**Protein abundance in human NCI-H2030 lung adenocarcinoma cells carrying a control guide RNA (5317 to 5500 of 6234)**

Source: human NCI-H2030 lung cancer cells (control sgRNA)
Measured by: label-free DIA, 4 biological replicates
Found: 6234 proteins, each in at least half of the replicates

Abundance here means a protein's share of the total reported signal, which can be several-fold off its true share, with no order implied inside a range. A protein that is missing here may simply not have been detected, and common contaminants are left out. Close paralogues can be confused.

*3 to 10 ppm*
ABRAXAS1 (BRCA1-A complex subunit Abraxas 1); ACAD11 (Acyl-CoA dehydrogenase family member 11); ACTMAP (Actin maturation protease); ADAP1 (Arf-GAP with dual PH domain-containing protein 1); ADCY4 (Adenylate cyclase type 4); AKAP11 (A-kinase anchor protein 11); ANGEL2 (Protein angel homolog 2); ANKRD30B (Ankyrin repeat domain-containing protein 30B); ANKRD40 (Ankyrin repeat domain-containing protein 40); ANKRD44 (Serine/threonine-protein phosphatase 6 regulatory ankyrin repeat subunit B); APTX (Aprataxin); ARAF (Serine/threonine-protein kinase A-Raf); ARHGAP21 (Rho GTPase-activating protein 21); ARHGEF28 (Rho guanine nucleotide exchange factor 28); ARMCX5 (Armadillo repeat-containing X-linked protein 5); ARPIN (Arpin); ASAP2 (Arf-GAP with SH3 domain, ANK repeat and PH domain-containing protein 2); ASRGL1 (Isoaspartyl peptidase/L-asparaginase); ATAD2B (ATPase family AAA domain-containing protein 2B); BAG4 (BAG family molecular chaperone regulator 4); BLOC1S2 (Biogenesis of lysosome-related organelles complex 1 subunit 2); BOD1 (Biorientation of chromosomes in cell division protein 1); BSDC1 (BSD domain-containing protein 1); C12orf57 (Protein C10); C16orf87 (UPF0547 protein C16orf87); C2CD5 (C2 domain-containing protein 5); CACUL1 (CDK2-associated and cullin domain-containing protein 1); CAMKMT (Calmodulin-lysine N-methyltransferase); CAMSAP2 (Calmodulin-regulated spectrin-associated protein 2).
CASKIN2 (Caskin-2); CASP10 (Caspase-10); CCDC117 (Coiled-coil domain-containing protein 117); CCDC144BP (Putative coiled-coil domain-containing protein 144B); CCNDBP1 (Cyclin-D1-binding protein 1); CCNY (Cyclin-Y); CCP110 (Centriolar coiled-coil protein of 110 kDa); CDC25C (M-phase inducer phosphatase 3); CDH2/CDH4 (Cadherin-2); CDH8 (Cadherin-8); CDKN2B (Cyclin-dependent kinase 4 inhibitor B); CEACAM1 (Cell adhesion molecule CEACAM1); CEBPZOS (Protein CEBPZOS); CEP131 (Centrosomal protein of 131 kDa); CEP192 (Centrosomal protein of 192 kDa); CHAF1A (Chromatin assembly factor 1 subunit A); CHTF8 (Chromosome transmission fidelity protein 8 homolog); CIB1 (Calcium and integrin-binding protein 1); CLASRP (CLK4-associating serine/arginine rich protein); CMC4 (Cx9C motif-containing protein 4); COBLL1 (Cordon-bleu protein-like 1); COMMD10 (COMM domain-containing protein 10); COQ3 (Ubiquinone biosynthesis O-methyltransferase, mitochondrial); COQ5 (2-methoxy-6-polyprenyl-1,4-benzoquinol methylase, mitochondrial); CRTC1 (CREB-regulated transcription coactivator 1); DNAAF2 (Protein kintoun); DOCK1 (Dedicator of cytokinesis protein 1); DTWD2 (tRNA-uridine aminocarboxypropyltransferase 2); DYNC2H1 (Cytoplasmic dynein 2 heavy chain 1).
EP400 (E1A-binding protein p400); FAM76A (Protein FAM76A); FAS (Tumor necrosis factor receptor superfamily member 6); FASTKD1 (FAST kinase domain-containing protein 1, mitochondrial); FCAMR (High affinity immunoglobulin alpha and immunoglobulin mu Fc receptor); FLCN (Folliculin); GALNT4 (Polypeptide N-acetylgalactosaminyltransferase 4); GCAT (2-amino-3-ketobutyrate coenzyme A ligase, mitochondrial); GLCE (D-glucuronyl C5-epimerase); GPATCH1 (G patch domain-containing protein 1); GPATCH11 (G patch domain-containing protein 11); GPN3 (GPN-loop GTPase 3); GRAMD1A (Protein Aster-A); GRK6 (G protein-coupled receptor kinase 6); GTPBP10 (GTP-binding protein 10); H2BC26 (Histone H2B type 3-B); ICE1 (Little elongation complex subunit 1); ICMT (Protein-S-isoprenylcysteine O-methyltransferase); ID1 (DNA-binding protein inhibitor ID-1); IGF2BP1 (Insulin-like growth factor 2 mRNA-binding protein 1); INO80C (INO80 complex subunit C); JAK1 (Tyrosine-protein kinase JAK1); KDM5A (Lysine-specific demethylase 5A); KLF13 (Krueppel-like factor 13); KLHL11 (Kelch-like protein 11); KLHL4 (Kelch-like protein 4); KNSTRN (Small kinetochore-associated protein); KTI12 (Protein KTI12 homolog); LRRC8E (Volume-regulated anion channel subunit LRRC8E).
MAGED1 (Melanoma-associated antigen D1); MAN1A2 (Mannosyl-oligosaccharide 1,2-alpha-mannosidase IB); MAN2B2 (Epididymis-specific alpha-mannosidase); MAP2K7 (Dual specificity mitogen-activated protein kinase kinase 7); MAP4K2 (Mitogen-activated protein kinase kinase kinase kinase 2); MAU2 (MAU2 chromatid cohesion factor homolog); MED27 (Mediator of RNA polymerase II transcription subunit 27); METTL9 (Protein-L-histidine N-pros-methyltransferase); MIB1 (E3 ubiquitin-protein ligase MIB1); MIOS (GATOR2 complex protein MIOS); MITD1 (MIT domain-containing protein 1); MMACHC (Cyanocobalamin reductase / alkylcobalamin dealkylase); MRFAP1 (MORF4 family-associated protein 1); MTERF4 (Transcription termination factor 4, mitochondrial); MTG2 (Mitochondrial ribosome-associated GTPase 2); NANP (N-acylneuraminate-9-phosphatase); NBEAL1 (Neurobeachin-like protein 1); NCAPG2 (Condensin-2 complex subunit G2); NDUFAF6 (NADH dehydrogenase (ubiquinone) complex I, assembly factor 6); NES (Nestin); NEURL4 (Neuralized-like protein 4); NFXL1 (NF-X1-type zinc finger protein NFXL1); NMRAL1 (NmrA-like family domain-containing protein 1); NRP1 (Neuropilin-1); NSUN6 (tRNA (cytosine(72)-C(5))-methyltransferase NSUN6); PCDH7 (Protocadherin-7); PCYOX1L (Prenylcysteine oxidase 1-like); PEX1 (Peroxisomal ATPase PEX1); PGM2L1 (Glucose 1,6-bisphosphate synthase).
PHC3 (Polyhomeotic-like protein 3); PHF21A (PHD finger protein 21A); PHKA2 (Phosphorylase b kinase regulatory subunit alpha, liver isoform); PIK3C2A (Phosphatidylinositol 4-phosphate 3-kinase C2 domain-containing subunit alpha); PJA2 (E3 ubiquitin-protein ligase Praja-2); PLA2G15 (Lysosomal phospholipase A and acyltransferase); PNPLA2 (Patatin-like phospholipase domain-containing protein 2); POGK (Pogo transposable element with KRAB domain); POLR2I (DNA-directed RNA polymerase II subunit RPB9); POLR2M (DNA-directed RNA polymerase II subunit GRINL1A); POMGNT2 (Protein O-linked-mannose beta-1,4-N-acetylglucosaminyltransferase 2); PPCDC (Phosphopantothenoylcysteine decarboxylase); PPFIA3/PPFIA1 (Liprin-alpha-3); PRAMEF17 (PRAME family member 17); PRKAB2 (5'-AMP-activated protein kinase subunit beta-2); PRMT6 (Protein arginine N-methyltransferase 6); PTEN (Phosphatidylinositol 3,4,5-trisphosphate 3-phosphatase and dual-specificity protein phosphatase PTEN); PTTG1/PTTG2 (Securin); R3HCC1 (R3H and coiled-coil domain-containing protein 1); RBIS (Ribosomal biogenesis factor); RBSN (Rabenosyn-5); RCCD1 (RCC1 domain-containing protein 1); RNF146 (E3 ubiquitin-protein ligase RNF146); RNF25 (E3 ubiquitin-protein ligase RNF25); RWDD2B (RWD domain-containing protein 2B); RXRB (Retinoic acid receptor RXR-beta); S100A9 (Protein S100-A9); SAP30 (Histone deacetylase complex subunit SAP30); SCG2 (Secretogranin-2).
SELENOF (Selenoprotein F); SFT2D3 (Vesicle transport protein SFT2C); SFXN2 (Sideroflexin-2); SIRT6 (NAD-dependent protein deacylase sirtuin-6); SLC25A25 (Mitochondrial adenyl nucleotide antiporter SLC25A25); SLC52A2 (Solute carrier family 52, riboflavin transporter, member 2); SMYD4 (Protein-lysine N-methyltransferase SMYD4); SPATA33 (Spermatogenesis-associated protein 33); STK32C (Serine/threonine-protein kinase 32C); TAF10 (Transcription initiation factor TFIID subunit 10); TBC1D23 (TBC1 domain family member 23); TBC1D32 (Protein broad-minded); TENT4B (Terminal nucleotidyltransferase 4B); TEPSIN (AP-4 complex accessory subunit Tepsin); TFPT (TCF3 fusion partner); THNSL1 (Threonine synthase-like 1); TLE5 (TLE family member 5); TMCO6 (Transmembrane and coiled-coil domain-containing protein 6); TMEM131 (Transmembrane protein 131); TNFRSF10B (Tumor necrosis factor receptor superfamily member 10B); TOP3A (DNA topoisomerase 3-alpha); TOP3B (DNA topoisomerase 3-beta-1); TSEN2 (tRNA-splicing endonuclease subunit Sen2); TTC13 (Tetratricopeptide repeat protein 13); TTC21B (Tetratricopeptide repeat protein 21B); TTC7A (Tetratricopeptide repeat protein 7A); TTC9 (Tetratricopeptide repeat protein 9A); TTC9C (Tetratricopeptide repeat protein 9C); UBR3 (E3 ubiquitin-protein ligase UBR3).
UPF3A (Regulator of nonsense transcripts 3A); USP22 (Ubiquitin carboxyl-terminal hydrolase 22); UTP23 (rRNA-processing protein UTP23 homolog); VRK2 (Serine/threonine-protein kinase VRK2); XPA (DNA repair protein complementing XP-A cells); XPC (DNA repair protein complementing XP-C cells); ZMIZ2/ZMIZ1 (Zinc finger MIZ domain-containing protein 2); ZMYM4 (Zinc finger MYM-type protein 4); ZNF330 (Zinc finger protein 330); ZNF581 (Zinc finger protein 581).